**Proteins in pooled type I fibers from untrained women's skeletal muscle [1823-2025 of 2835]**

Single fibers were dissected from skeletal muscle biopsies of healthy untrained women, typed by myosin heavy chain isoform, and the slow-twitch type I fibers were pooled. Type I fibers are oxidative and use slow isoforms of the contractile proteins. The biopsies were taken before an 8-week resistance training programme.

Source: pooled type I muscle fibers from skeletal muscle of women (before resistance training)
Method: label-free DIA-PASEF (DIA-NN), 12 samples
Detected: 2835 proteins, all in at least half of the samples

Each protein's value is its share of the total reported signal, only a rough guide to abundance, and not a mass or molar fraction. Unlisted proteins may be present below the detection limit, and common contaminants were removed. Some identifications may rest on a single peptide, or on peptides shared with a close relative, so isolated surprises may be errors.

{"Rank": 1823, "Gene": "LSM8", "Description": "U6 snRNA-associated Sm-like protein LSm8", "Abundance (ppm)": 30, "Detected in": "11/12"}
{"Rank": 1824, "Gene": "UQCC3", "Description": "Ubiquinol-cytochrome-c reductase complex assembly factor 3", "Abundance (ppm)": 30, "Detected in": "11/12"}
{"Rank": 1825, "Gene": "SKIC8", "Description": "Superkiller complex protein 8", "Abundance (ppm)": 29, "Detected in": "12/12"}
{"Rank": 1826, "Gene": "SEC23A", "Description": "Protein transport protein Sec23A", "Abundance (ppm)": 29, "Detected in": "11/12"}
{"Rank": 1827, "Gene": "MYG1", "Description": "MYG1 exonuclease", "Abundance (ppm)": 29, "Detected in": "11/12"}
{"Rank": 1828, "Gene": "NIPSNAP3A", "Description": "Protein NipSnap homolog 3A", "Abundance (ppm)": 29, "Detected in": "12/12"}
{"Rank": 1829, "Gene": "DAD1", "Description": "Dolichyl-diphosphooligosaccharide--protein glycosyltransferase subunit DAD1", "Abundance (ppm)": 29, "Detected in": "11/12"}
{"Rank": 1830, "Gene": "EZR", "Description": "Ezrin", "Abundance (ppm)": 29, "Detected in": "12/12"}
{"Rank": 1831, "Gene": "PDE12", "Description": "2',5'-phosphodiesterase 12", "Abundance (ppm)": 29, "Detected in": "10/12"}
{"Rank": 1832, "Gene": "RIC8A", "Description": "Chaperone Ric-8A", "Abundance (ppm)": 29, "Detected in": "12/12"}
{"Rank": 1833, "Gene": "SET", "Description": "Protein SET", "Abundance (ppm)": 29, "Detected in": "12/12"}
{"Rank": 1834, "Gene": "CUL2", "Description": "Cullin-2", "Abundance (ppm)": 29, "Detected in": "12/12"}
{"Rank": 1835, "Gene": "CDC34", "Description": "Ubiquitin-conjugating enzyme E2 R1", "Abundance (ppm)": 29, "Detected in": "12/12"}
{"Rank": 1836, "Gene": "ATL2", "Description": "Atlastin-2", "Abundance (ppm)": 29, "Detected in": "12/12"}
{"Rank": 1837, "Gene": "JCHAIN", "Description": "Immunoglobulin J chain", "Abundance (ppm)": 29, "Detected in": "12/12"}
{"Rank": 1838, "Gene": "SPAG9", "Description": "C-Jun-amino-terminal kinase-interacting protein 4", "Abundance (ppm)": 29, "Detected in": "12/12"}
{"Rank": 1839, "Gene": "HNRNPF", "Description": "Heterogeneous nuclear ribonucleoprotein F", "Abundance (ppm)": 29, "Detected in": "12/12"}
{"Rank": 1840, "Gene": "HNRNPH2", "Description": "Heterogeneous nuclear ribonucleoprotein H2", "Abundance (ppm)": 29, "Detected in": "12/12"}
{"Rank": 1841, "Gene": "PAM16", "Description": "Mitochondrial import inner membrane translocase subunit TIM16", "Abundance (ppm)": 29, "Detected in": "11/12"}
{"Rank": 1842, "Gene": "EHD4", "Description": "EH domain-containing protein 4", "Abundance (ppm)": 29, "Detected in": "12/12"}
{"Rank": 1843, "Gene": "TRIAP1", "Description": "TP53-regulated inhibitor of apoptosis 1", "Abundance (ppm)": 29, "Detected in": "12/12"}
{"Rank": 1844, "Gene": "LTF", "Description": "Lactotransferrin", "Abundance (ppm)": 29, "Detected in": "12/12"}
{"Rank": 1845, "Gene": "COX20", "Description": "Cytochrome c oxidase assembly protein COX20, mitochondrial", "Abundance (ppm)": 29, "Detected in": "12/12"}
{"Rank": 1846, "Gene": "LANCL2", "Description": "LanC-like protein 2", "Abundance (ppm)": 29, "Detected in": "12/12"}
{"Rank": 1847, "Gene": "ARF6", "Description": "ADP-ribosylation factor 6", "Abundance (ppm)": 29, "Detected in": "11/12"}
{"Rank": 1848, "Gene": "TMEM65", "Description": "Transmembrane protein 65", "Abundance (ppm)": 29, "Detected in": "12/12"}
{"Rank": 1849, "Gene": "SH3BGRL3", "Description": "SH3 domain-binding glutamic acid-rich-like protein 3", "Abundance (ppm)": 29, "Detected in": "11/12"}
{"Rank": 1850, "Gene": "USP24", "Description": "Ubiquitin carboxyl-terminal hydrolase 24", "Abundance (ppm)": 29, "Detected in": "12/12"}
{"Rank": 1851, "Gene": "MTIF2", "Description": "Translation initiation factor IF-2, mitochondrial", "Abundance (ppm)": 29, "Detected in": "12/12"}
{"Rank": 1852, "Gene": "TBCE", "Description": "Tubulin-specific chaperone E", "Abundance (ppm)": 29, "Detected in": "12/12"}
{"Rank": 1853, "Gene": "SF3B3", "Description": "Splicing factor 3B subunit 3", "Abundance (ppm)": 29, "Detected in": "12/12"}
{"Rank": 1854, "Gene": "MRPL46", "Description": "Large ribosomal subunit protein mL46", "Abundance (ppm)": 29, "Detected in": "12/12"}
{"Rank": 1855, "Gene": "TRIM55", "Description": "Tripartite motif-containing protein 55", "Abundance (ppm)": 29, "Detected in": "10/12"}
{"Rank": 1856, "Gene": "ERLIN2", "Description": "Erlin-2", "Abundance (ppm)": 29, "Detected in": "12/12"}
{"Rank": 1857, "Gene": "HSPA12B", "Description": "Heat shock 70 kDa protein 12B", "Abundance (ppm)": 29, "Detected in": "11/12"}
{"Rank": 1858, "Gene": "CRADD", "Description": "Death domain-containing protein CRADD", "Abundance (ppm)": 28, "Detected in": "12/12"}
{"Rank": 1859, "Gene": "MMRN2", "Description": "Multimerin-2", "Abundance (ppm)": 28, "Detected in": "9/12"}
{"Rank": 1860, "Gene": "RPN2", "Description": "Dolichyl-diphosphooligosaccharide--protein glycosyltransferase subunit 2", "Abundance (ppm)": 28, "Detected in": "11/12"}
{"Rank": 1861, "Gene": "EEA1", "Description": "Early endosome antigen 1", "Abundance (ppm)": 28, "Detected in": "12/12"}
{"Rank": 1862, "Gene": "SEC23IP", "Description": "SEC23-interacting protein", "Abundance (ppm)": 28, "Detected in": "11/12"}
{"Rank": 1863, "Gene": "SUGT1", "Description": "Protein SGT1 homolog", "Abundance (ppm)": 28, "Detected in": "12/12"}
{"Rank": 1864, "Gene": "ITGB1BP2", "Description": "Integrin beta-1-binding protein 2", "Abundance (ppm)": 28, "Detected in": "11/12"}
{"Rank": 1865, "Gene": "LSM1", "Description": "U6 snRNA-associated Sm-like protein LSm1", "Abundance (ppm)": 28, "Detected in": "10/12"}
{"Rank": 1866, "Gene": "RRAGA", "Description": "Ras-related GTP-binding protein A", "Abundance (ppm)": 28, "Detected in": "11/12"}
{"Rank": 1867, "Gene": "HTRA2", "Description": "Serine protease HTRA2, mitochondrial", "Abundance (ppm)": 28, "Detected in": "12/12"}
{"Rank": 1868, "Gene": "AK4", "Description": "Adenylate kinase 4, mitochondrial", "Abundance (ppm)": 28, "Detected in": "10/12"}
{"Rank": 1869, "Gene": "TIMM8B", "Description": "Mitochondrial import inner membrane translocase subunit Tim8 B", "Abundance (ppm)": 28, "Detected in": "12/12"}
{"Rank": 1870, "Gene": "RUVBL1", "Description": "RuvB-like 1", "Abundance (ppm)": 28, "Detected in": "12/12"}
{"Rank": 1871, "Gene": "TOMM40", "Description": "Mitochondrial import receptor subunit TOM40 homolog", "Abundance (ppm)": 28, "Detected in": "12/12"}
{"Rank": 1872, "Gene": "SEC13", "Description": "Protein SEC13 homolog", "Abundance (ppm)": 28, "Detected in": "10/12"}
{"Rank": 1873, "Gene": "BABAM1", "Description": "BRISC and BRCA1-A complex member 1", "Abundance (ppm)": 28, "Detected in": "11/12"}
{"Rank": 1874, "Gene": "DNAJB2", "Description": "DnaJ homolog subfamily B member 2", "Abundance (ppm)": 28, "Detected in": "12/12"}
{"Rank": 1875, "Gene": "IGKV2-30", "Description": "Immunoglobulin kappa variable 2-30", "Abundance (ppm)": 28, "Detected in": "12/12"}
{"Rank": 1876, "Gene": "DCPS", "Description": "m7GpppX diphosphatase", "Abundance (ppm)": 28, "Detected in": "12/12"}
{"Rank": 1877, "Gene": "EIF3G", "Description": "Eukaryotic translation initiation factor 3 subunit G", "Abundance (ppm)": 28, "Detected in": "12/12"}
{"Rank": 1878, "Gene": "MAPKAPK2", "Description": "MAP kinase-activated protein kinase 2", "Abundance (ppm)": 28, "Detected in": "12/12"}
{"Rank": 1879, "Gene": "SORD", "Description": "Sorbitol dehydrogenase", "Abundance (ppm)": 28, "Detected in": "11/12"}
{"Rank": 1880, "Gene": "NADK2", "Description": "NAD kinase 2, mitochondrial", "Abundance (ppm)": 28, "Detected in": "12/12"}
{"Rank": 1881, "Gene": "LDAF1", "Description": "Lipid droplet assembly factor 1", "Abundance (ppm)": 28, "Detected in": "12/12"}
{"Rank": 1882, "Gene": "APEX1", "Description": "DNA repair nuclease/redox regulator APEX1", "Abundance (ppm)": 28, "Detected in": "12/12"}
{"Rank": 1883, "Gene": "FMC1", "Description": "Protein FMC1 homolog", "Abundance (ppm)": 28, "Detected in": "9/12"}
{"Rank": 1884, "Gene": "NOP14", "Description": "Nucleolar protein 14", "Abundance (ppm)": 28, "Detected in": "8/12"}
{"Rank": 1885, "Gene": "MRPL4", "Description": "Large ribosomal subunit protein uL4m", "Abundance (ppm)": 28, "Detected in": "11/12"}
{"Rank": 1886, "Gene": "MSRB3", "Description": "Methionine-R-sulfoxide reductase B3", "Abundance (ppm)": 27, "Detected in": "12/12"}
{"Rank": 1887, "Gene": "EMC4", "Description": "ER membrane protein complex subunit 4", "Abundance (ppm)": 27, "Detected in": "11/12"}
{"Rank": 1888, "Gene": "TNPO1", "Description": "Transportin-1", "Abundance (ppm)": 27, "Detected in": "12/12"}
{"Rank": 1889, "Gene": "HMGCL", "Description": "Hydroxymethylglutaryl-CoA lyase, mitochondrial", "Abundance (ppm)": 27, "Detected in": "12/12"}
{"Rank": 1890, "Gene": "COL18A1", "Description": "Collagen alpha-1(XVIII) chain", "Abundance (ppm)": 27, "Detected in": "11/12"}
{"Rank": 1891, "Gene": "CTSH", "Description": "Pro-cathepsin H", "Abundance (ppm)": 27, "Detected in": "12/12"}
{"Rank": 1892, "Gene": "UFC1", "Description": "Ubiquitin-fold modifier-conjugating enzyme 1", "Abundance (ppm)": 27, "Detected in": "10/12"}
{"Rank": 1893, "Gene": "BCAP31", "Description": "B-cell receptor-associated protein 31", "Abundance (ppm)": 27, "Detected in": "11/12"}
{"Rank": 1894, "Gene": "SNAP29", "Description": "Synaptosomal-associated protein 29", "Abundance (ppm)": 27, "Detected in": "12/12"}
{"Rank": 1895, "Gene": "COPA", "Description": "Coatomer subunit alpha", "Abundance (ppm)": 27, "Detected in": "12/12"}
{"Rank": 1896, "Gene": "SPARC", "Description": "SPARC", "Abundance (ppm)": 27, "Detected in": "12/12"}
{"Rank": 1897, "Gene": "BCKDHB", "Description": "2-oxoisovalerate dehydrogenase subunit beta, mitochondrial", "Abundance (ppm)": 27, "Detected in": "11/12"}
{"Rank": 1898, "Gene": "FBL", "Description": "rRNA 2'-O-methyltransferase fibrillarin", "Abundance (ppm)": 27, "Detected in": "11/12"}
{"Rank": 1899, "Gene": "HBG2", "Description": "Hemoglobin subunit gamma-2", "Abundance (ppm)": 27, "Detected in": "10/12"}
{"Rank": 1900, "Gene": "PGRMC1", "Description": "Membrane-associated progesterone receptor component 1", "Abundance (ppm)": 27, "Detected in": "11/12"}
{"Rank": 1901, "Gene": "DNAJC11", "Description": "DnaJ homolog subfamily C member 11", "Abundance (ppm)": 27, "Detected in": "12/12"}
{"Rank": 1902, "Gene": "MRPS30", "Description": "Large ribosomal subunit protein mL65", "Abundance (ppm)": 27, "Detected in": "12/12"}
{"Rank": 1903, "Gene": "DAZAP1", "Description": "DAZ-associated protein 1", "Abundance (ppm)": 27, "Detected in": "12/12"}
{"Rank": 1904, "Gene": "ATP2B1", "Description": "Plasma membrane calcium-transporting ATPase 1", "Abundance (ppm)": 27, "Detected in": "10/12"}
{"Rank": 1905, "Gene": "MT-CO3", "Description": "Cytochrome c oxidase subunit 3", "Abundance (ppm)": 27, "Detected in": "12/12"}
{"Rank": 1906, "Gene": "GUSB", "Description": "Beta-glucuronidase", "Abundance (ppm)": 27, "Detected in": "11/12"}
{"Rank": 1907, "Gene": "UBAP2L", "Description": "Ubiquitin-associated protein 2-like", "Abundance (ppm)": 27, "Detected in": "12/12"}
{"Rank": 1908, "Gene": "NCSTN", "Description": "Nicastrin", "Abundance (ppm)": 27, "Detected in": "12/12"}
{"Rank": 1909, "Gene": "COA6", "Description": "Cytochrome c oxidase assembly factor 6 homolog", "Abundance (ppm)": 27, "Detected in": "11/12"}
{"Rank": 1910, "Gene": "CNPY2", "Description": "Protein canopy homolog 2", "Abundance (ppm)": 27, "Detected in": "12/12"}
{"Rank": 1911, "Gene": "EMC2", "Description": "ER membrane protein complex subunit 2", "Abundance (ppm)": 27, "Detected in": "12/12"}
{"Rank": 1912, "Gene": "AP2B1", "Description": "AP-2 complex subunit beta", "Abundance (ppm)": 26, "Detected in": "11/12"}
{"Rank": 1913, "Gene": "SRSF1", "Description": "Serine/arginine-rich splicing factor 1", "Abundance (ppm)": 26, "Detected in": "12/12"}
{"Rank": 1914, "Gene": "IARS1", "Description": "Isoleucine--tRNA ligase, cytoplasmic", "Abundance (ppm)": 26, "Detected in": "12/12"}
{"Rank": 1915, "Gene": "KHSRP", "Description": "Far upstream element-binding protein 2", "Abundance (ppm)": 26, "Detected in": "12/12"}
{"Rank": 1916, "Gene": "ZNF512", "Description": "Zinc finger protein 512", "Abundance (ppm)": 26, "Detected in": "8/12"}
{"Rank": 1917, "Gene": "SH3GLB2", "Description": "Endophilin-B2", "Abundance (ppm)": 26, "Detected in": "11/12"}
{"Rank": 1918, "Gene": "EIF2S2", "Description": "Eukaryotic translation initiation factor 2 subunit 2", "Abundance (ppm)": 26, "Detected in": "12/12"}
{"Rank": 1919, "Gene": "F13A1", "Description": "Coagulation factor XIII A chain", "Abundance (ppm)": 26, "Detected in": "11/12"}
{"Rank": 1920, "Gene": "PUS1", "Description": "Pseudouridylate synthase 1 homolog", "Abundance (ppm)": 26, "Detected in": "9/12"}
{"Rank": 1921, "Gene": "STRN3", "Description": "Striatin-3", "Abundance (ppm)": 26, "Detected in": "12/12"}
{"Rank": 1922, "Gene": "PREPL", "Description": "Prolyl endopeptidase-like", "Abundance (ppm)": 26, "Detected in": "9/12"}
{"Rank": 1923, "Gene": "FNTA", "Description": "Protein farnesyltransferase/geranylgeranyltransferase type-1 subunit alpha", "Abundance (ppm)": 26, "Detected in": "12/12"}
{"Rank": 1924, "Gene": "PRKRA", "Description": "Interferon-inducible double-stranded RNA-dependent protein kinase activator A", "Abundance (ppm)": 26, "Detected in": "12/12"}
{"Rank": 1925, "Gene": "EEF2K", "Description": "Eukaryotic elongation factor 2 kinase", "Abundance (ppm)": 26, "Detected in": "12/12"}
{"Rank": 1926, "Gene": "UQCC6", "Description": "Ubiquinol-cytochrome c reductase complex assembly factor 6", "Abundance (ppm)": 26, "Detected in": "9/12"}
{"Rank": 1927, "Gene": "SNRPD3", "Description": "Small nuclear ribonucleoprotein Sm D3", "Abundance (ppm)": 26, "Detected in": "12/12"}
{"Rank": 1928, "Gene": "HNRNPC", "Description": "Heterogeneous nuclear ribonucleoproteins C1/C2", "Abundance (ppm)": 26, "Detected in": "12/12"}
{"Rank": 1929, "Gene": "SURF4", "Description": "Surfeit locus protein 4", "Abundance (ppm)": 26, "Detected in": "10/12"}
{"Rank": 1930, "Gene": "TOMM22", "Description": "Mitochondrial import receptor subunit TOM22 homolog", "Abundance (ppm)": 26, "Detected in": "12/12"}
{"Rank": 1931, "Gene": "COA7", "Description": "Cytochrome c oxidase assembly factor 7", "Abundance (ppm)": 26, "Detected in": "12/12"}
{"Rank": 1932, "Gene": "EIF3C", "Description": "Eukaryotic translation initiation factor 3 subunit C", "Abundance (ppm)": 26, "Detected in": "12/12"}
{"Rank": 1933, "Gene": "GOLGA3", "Description": "Golgin subfamily A member 3", "Abundance (ppm)": 25, "Detected in": "12/12"}
{"Rank": 1934, "Gene": "FAF1", "Description": "FAS-associated factor 1", "Abundance (ppm)": 25, "Detected in": "10/12"}
{"Rank": 1935, "Gene": "PDK4", "Description": "[Pyruvate dehydrogenase (acetyl-transferring)] kinase isozyme 4, mitochondrial", "Abundance (ppm)": 25, "Detected in": "11/12"}
{"Rank": 1936, "Gene": "CDKN1B", "Description": "Cyclin-dependent kinase inhibitor 1B", "Abundance (ppm)": 25, "Detected in": "11/12"}
{"Rank": 1937, "Gene": "BPNT1", "Description": "3'(2'),5'-bisphosphate nucleotidase 1", "Abundance (ppm)": 25, "Detected in": "12/12"}
{"Rank": 1938, "Gene": "TSSC4", "Description": "U5 small nuclear ribonucleoprotein TSSC4", "Abundance (ppm)": 25, "Detected in": "11/12"}
{"Rank": 1939, "Gene": "STK38L", "Description": "Serine/threonine-protein kinase 38-like", "Abundance (ppm)": 25, "Detected in": "12/12"}
{"Rank": 1940, "Gene": "CLINT1", "Description": "Clathrin interactor 1", "Abundance (ppm)": 25, "Detected in": "12/12"}
{"Rank": 1941, "Gene": "ASAH1", "Description": "Acid ceramidase", "Abundance (ppm)": 25, "Detected in": "12/12"}
{"Rank": 1942, "Gene": "UBE2K", "Description": "Ubiquitin-conjugating enzyme E2 K", "Abundance (ppm)": 25, "Detected in": "12/12"}
{"Rank": 1943, "Gene": "NFS1", "Description": "Cysteine desulfurase", "Abundance (ppm)": 25, "Detected in": "11/12"}
{"Rank": 1944, "Gene": "POFUT1", "Description": "GDP-fucose protein O-fucosyltransferase 1", "Abundance (ppm)": 25, "Detected in": "11/12"}
{"Rank": 1945, "Gene": "PFDN4", "Description": "Prefoldin subunit 4", "Abundance (ppm)": 25, "Detected in": "11/12"}
{"Rank": 1946, "Gene": "MAVS", "Description": "Mitochondrial antiviral-signaling protein", "Abundance (ppm)": 25, "Detected in": "12/12"}
{"Rank": 1947, "Gene": "AP2M1", "Description": "AP-2 complex subunit mu", "Abundance (ppm)": 25, "Detected in": "10/12"}
{"Rank": 1948, "Gene": "IGHV3-9", "Description": "Immunoglobulin heavy variable 3-9", "Abundance (ppm)": 25, "Detected in": "11/12"}
{"Rank": 1949, "Gene": "MMAB", "Description": "Corrinoid adenosyltransferase MMAB", "Abundance (ppm)": 25, "Detected in": "8/12"}
{"Rank": 1950, "Gene": "RPA1", "Description": "Replication protein A 70 kDa DNA-binding subunit", "Abundance (ppm)": 25, "Detected in": "12/12"}
{"Rank": 1951, "Gene": "IGBP1", "Description": "Immunoglobulin-binding protein 1", "Abundance (ppm)": 25, "Detected in": "11/12"}
{"Rank": 1952, "Gene": "TBC1D4", "Description": "TBC1 domain family member 4", "Abundance (ppm)": 25, "Detected in": "12/12"}
{"Rank": 1953, "Gene": "MAIP1", "Description": "m-AAA protease-interacting protein 1, mitochondrial", "Abundance (ppm)": 25, "Detected in": "11/12"}
{"Rank": 1954, "Gene": "RPS17", "Description": "Small ribosomal subunit protein eS17", "Abundance (ppm)": 25, "Detected in": "12/12"}
{"Rank": 1955, "Gene": "EIF4EBP1", "Description": "Eukaryotic translation initiation factor 4E-binding protein 1", "Abundance (ppm)": 25, "Detected in": "12/12"}
{"Rank": 1956, "Gene": "TMEM223", "Description": "Transmembrane protein 223", "Abundance (ppm)": 25, "Detected in": "9/12"}
{"Rank": 1957, "Gene": "GALK1", "Description": "Galactokinase", "Abundance (ppm)": 25, "Detected in": "12/12"}
{"Rank": 1958, "Gene": "YIPF3", "Description": "Protein YIPF3", "Abundance (ppm)": 25, "Detected in": "8/12"}
{"Rank": 1959, "Gene": "CDC37L1", "Description": "Hsp90 co-chaperone Cdc37-like 1", "Abundance (ppm)": 25, "Detected in": "9/12"}
{"Rank": 1960, "Gene": "BCCIP", "Description": "BRCA2 and CDKN1A-interacting protein", "Abundance (ppm)": 25, "Detected in": "12/12"}
{"Rank": 1961, "Gene": "TRIM28", "Description": "Transcription intermediary factor 1-beta", "Abundance (ppm)": 25, "Detected in": "12/12"}
{"Rank": 1962, "Gene": "MAPK3", "Description": "Mitogen-activated protein kinase 3", "Abundance (ppm)": 25, "Detected in": "12/12"}
{"Rank": 1963, "Gene": "PPP2R3A", "Description": "Serine/threonine-protein phosphatase 2A regulatory subunit B'' subunit alpha", "Abundance (ppm)": 25, "Detected in": "12/12"}
{"Rank": 1964, "Gene": "EIF4G2", "Description": "Eukaryotic translation initiation factor 4 gamma 2", "Abundance (ppm)": 25, "Detected in": "12/12"}
{"Rank": 1965, "Gene": "C8A", "Description": "Complement component C8 alpha chain", "Abundance (ppm)": 25, "Detected in": "12/12"}
{"Rank": 1966, "Gene": "CRK", "Description": "Adapter molecule crk", "Abundance (ppm)": 25, "Detected in": "11/12"}
{"Rank": 1967, "Gene": "RPL28", "Description": "Large ribosomal subunit protein eL28", "Abundance (ppm)": 25, "Detected in": "12/12"}
{"Rank": 1968, "Gene": "AKAP1", "Description": "A-kinase anchor protein 1, mitochondrial", "Abundance (ppm)": 25, "Detected in": "12/12"}
{"Rank": 1969, "Gene": "FLOT2", "Description": "Flotillin-2", "Abundance (ppm)": 25, "Detected in": "12/12"}
{"Rank": 1970, "Gene": "GLUL", "Description": "Glutamine synthetase", "Abundance (ppm)": 24, "Detected in": "12/12"}
{"Rank": 1971, "Gene": "LZIC", "Description": "Protein LZIC", "Abundance (ppm)": 24, "Detected in": "11/12"}
{"Rank": 1972, "Gene": "THOP1", "Description": "Thimet oligopeptidase", "Abundance (ppm)": 24, "Detected in": "11/12"}
{"Rank": 1973, "Gene": "RNF114", "Description": "E3 ubiquitin-protein ligase RNF114", "Abundance (ppm)": 24, "Detected in": "11/12"}
{"Rank": 1974, "Gene": "SNRNP200", "Description": "U5 small nuclear ribonucleoprotein 200 kDa helicase", "Abundance (ppm)": 24, "Detected in": "11/12"}
{"Rank": 1975, "Gene": "UBR4", "Description": "E3 ubiquitin-protein ligase UBR4", "Abundance (ppm)": 24, "Detected in": "12/12"}
{"Rank": 1976, "Gene": "RPS9", "Description": "Small ribosomal subunit protein uS4", "Abundance (ppm)": 24, "Detected in": "12/12"}
{"Rank": 1977, "Gene": "RPS7", "Description": "Small ribosomal subunit protein eS7", "Abundance (ppm)": 24, "Detected in": "11/12"}
{"Rank": 1978, "Gene": "ALDH1A2", "Description": "Retinal dehydrogenase 2", "Abundance (ppm)": 24, "Detected in": "9/12"}
{"Rank": 1979, "Gene": "EMC1", "Description": "ER membrane protein complex subunit 1", "Abundance (ppm)": 24, "Detected in": "12/12"}
{"Rank": 1980, "Gene": "FILIP1", "Description": "Filamin-A-interacting protein 1", "Abundance (ppm)": 24, "Detected in": "12/12"}
{"Rank": 1981, "Gene": "MT-CYB", "Description": "Cytochrome b", "Abundance (ppm)": 24, "Detected in": "11/12"}
{"Rank": 1982, "Gene": "RAB9A", "Description": "Ras-related protein Rab-9A", "Abundance (ppm)": 24, "Detected in": "9/12"}
{"Rank": 1983, "Gene": "CNP", "Description": "2',3'-cyclic-nucleotide 3'-phosphodiesterase", "Abundance (ppm)": 24, "Detected in": "11/12"}
{"Rank": 1984, "Gene": "TPMT", "Description": "Thiopurine S-methyltransferase", "Abundance (ppm)": 24, "Detected in": "11/12"}
{"Rank": 1985, "Gene": "PRKDC", "Description": "DNA-dependent protein kinase catalytic subunit", "Abundance (ppm)": 24, "Detected in": "11/12"}
{"Rank": 1986, "Gene": "ARIH1", "Description": "E3 ubiquitin-protein ligase ARIH1", "Abundance (ppm)": 24, "Detected in": "12/12"}
{"Rank": 1987, "Gene": "NUDT2", "Description": "Bis(5'-nucleosyl)-tetraphosphatase [asymmetrical]", "Abundance (ppm)": 24, "Detected in": "11/12"}
{"Rank": 1988, "Gene": "ACSS3", "Description": "Acyl-CoA synthetase short-chain family member 3, mitochondrial", "Abundance (ppm)": 24, "Detected in": "12/12"}
{"Rank": 1989, "Gene": "SARNP", "Description": "SAP domain-containing ribonucleoprotein", "Abundance (ppm)": 24, "Detected in": "11/12"}
{"Rank": 1990, "Gene": "HEBP1", "Description": "Heme-binding protein 1", "Abundance (ppm)": 24, "Detected in": "12/12"}
{"Rank": 1991, "Gene": "RHOC", "Description": "Rho-related GTP-binding protein RhoC", "Abundance (ppm)": 24, "Detected in": "12/12"}
{"Rank": 1992, "Gene": "MRPS18B", "Description": "Small ribosomal subunit protein mS40", "Abundance (ppm)": 24, "Detected in": "8/12"}
{"Rank": 1993, "Gene": "FKBP5", "Description": "Peptidyl-prolyl cis-trans isomerase FKBP5", "Abundance (ppm)": 24, "Detected in": "11/12"}
{"Rank": 1994, "Gene": "MRPL45", "Description": "Large ribosomal subunit protein mL45", "Abundance (ppm)": 24, "Detected in": "12/12"}
{"Rank": 1995, "Gene": "ABHD16A", "Description": "Phosphatidylserine lipase ABHD16A", "Abundance (ppm)": 24, "Detected in": "12/12"}
{"Rank": 1996, "Gene": "SF3B2", "Description": "Splicing factor 3B subunit 2", "Abundance (ppm)": 24, "Detected in": "11/12"}
{"Rank": 1997, "Gene": "PRKAA1", "Description": "5'-AMP-activated protein kinase catalytic subunit alpha-1", "Abundance (ppm)": 24, "Detected in": "11/12"}
{"Rank": 1998, "Gene": "APOC1", "Description": "Apolipoprotein C-I", "Abundance (ppm)": 24, "Detected in": "12/12"}
{"Rank": 1999, "Gene": "PELO", "Description": "Protein pelota homolog", "Abundance (ppm)": 24, "Detected in": "12/12"}
{"Rank": 2000, "Gene": "HCCS", "Description": "Holocytochrome c-type synthase", "Abundance (ppm)": 24, "Detected in": "12/12"}
{"Rank": 2001, "Gene": "SERPINH1", "Description": "Serpin H1", "Abundance (ppm)": 24, "Detected in": "12/12"}
{"Rank": 2002, "Gene": "DEPTOR", "Description": "DEP domain-containing mTOR-interacting protein", "Abundance (ppm)": 24, "Detected in": "12/12"}
{"Rank": 2003, "Gene": "UBE2A", "Description": "Ubiquitin-conjugating enzyme E2 A", "Abundance (ppm)": 24, "Detected in": "12/12"}
{"Rank": 2004, "Gene": "NAPG", "Description": "Gamma-soluble NSF attachment protein", "Abundance (ppm)": 24, "Detected in": "12/12"}
{"Rank": 2005, "Gene": "BABAM2", "Description": "BRISC and BRCA1-A complex member 2", "Abundance (ppm)": 23, "Detected in": "12/12"}
{"Rank": 2006, "Gene": "DEFA1", "Description": "Neutrophil defensin 1", "Abundance (ppm)": 23, "Detected in": "10/12"}
{"Rank": 2007, "Gene": "AKT1S1", "Description": "Proline-rich AKT1 substrate 1", "Abundance (ppm)": 23, "Detected in": "10/12"}
{"Rank": 2008, "Gene": "MAP2K2", "Description": "Dual specificity mitogen-activated protein kinase kinase 2", "Abundance (ppm)": 23, "Detected in": "12/12"}
{"Rank": 2009, "Gene": "AHSA1", "Description": "Activator of 90 kDa heat shock protein ATPase homolog 1", "Abundance (ppm)": 23, "Detected in": "12/12"}
{"Rank": 2010, "Gene": "ATPAF2", "Description": "ATP synthase mitochondrial F1 complex assembly factor 2", "Abundance (ppm)": 23, "Detected in": "12/12"}
{"Rank": 2011, "Gene": "SEPTIN11", "Description": "Septin-11", "Abundance (ppm)": 23, "Detected in": "12/12"}
{"Rank": 2012, "Gene": "PHYHD1", "Description": "Phytanoyl-CoA dioxygenase domain-containing protein 1", "Abundance (ppm)": 23, "Detected in": "11/12"}
{"Rank": 2013, "Gene": "DCAF11", "Description": "DDB1- and CUL4-associated factor 11", "Abundance (ppm)": 23, "Detected in": "11/12"}
{"Rank": 2014, "Gene": "EIF2B3", "Description": "Translation initiation factor eIF2B subunit gamma", "Abundance (ppm)": 23, "Detected in": "12/12"}
{"Rank": 2015, "Gene": "RPL8", "Description": "Large ribosomal subunit protein uL2", "Abundance (ppm)": 23, "Detected in": "12/12"}
{"Rank": 2016, "Gene": "QRSL1", "Description": "Glutamyl-tRNA(Gln) amidotransferase subunit A, mitochondrial", "Abundance (ppm)": 23, "Detected in": "10/12"}
{"Rank": 2017, "Gene": "SLC16A3", "Description": "Monocarboxylate transporter 4", "Abundance (ppm)": 23, "Detected in": "12/12"}
{"Rank": 2018, "Gene": "MMGT1", "Description": "ER membrane protein complex subunit 5", "Abundance (ppm)": 23, "Detected in": "11/12"}
{"Rank": 2019, "Gene": "ACSF3", "Description": "Malonate--CoA ligase ACSF3, mitochondrial", "Abundance (ppm)": 23, "Detected in": "9/12"}
{"Rank": 2020, "Gene": "OXCT1", "Description": "Succinyl-CoA:3-ketoacid coenzyme A transferase 1, mitochondrial", "Abundance (ppm)": 23, "Detected in": "11/12"}
{"Rank": 2021, "Gene": "NAA50", "Description": "N-alpha-acetyltransferase 50", "Abundance (ppm)": 23, "Detected in": "12/12"}
{"Rank": 2022, "Gene": "ARID4A", "Description": "AT-rich interactive domain-containing protein 4A", "Abundance (ppm)": 23, "Detected in": "11/12"}
{"Rank": 2023, "Gene": "CROCC", "Description": "Rootletin", "Abundance (ppm)": 23, "Detected in": "8/12"}
{"Rank": 2024, "Gene": "STAM", "Description": "Signal transducing adapter molecule 1", "Abundance (ppm)": 23, "Detected in": "12/12"}
{"Rank": 2025, "Gene": "MATR3", "Description": "Matrin-3", "Abundance (ppm)": 23, "Detected in": "12/12"}